**nubp1, Cytosolic Fe-S cluster assembly factor nubp1, Danio rerio [Q6P298]**

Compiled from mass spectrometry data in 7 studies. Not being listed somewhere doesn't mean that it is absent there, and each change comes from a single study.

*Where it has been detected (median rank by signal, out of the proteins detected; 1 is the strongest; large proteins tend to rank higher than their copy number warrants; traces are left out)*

- retina: no. 800 of 1300 (1 study)
- sperm: no. 1700 of 4700 (1 study)
- larval trunk: no. 1900 of 5700 (1 study)
- ventricle: no. 2900 of 5000 (1 study)
- embryo: no. 3300 of 5700 (2 studies, 2600 to 4000)
- PAC2 cells: no. 3500 of 6400 (1 study)
- atrium: no. 3400 of 5300 (1 study)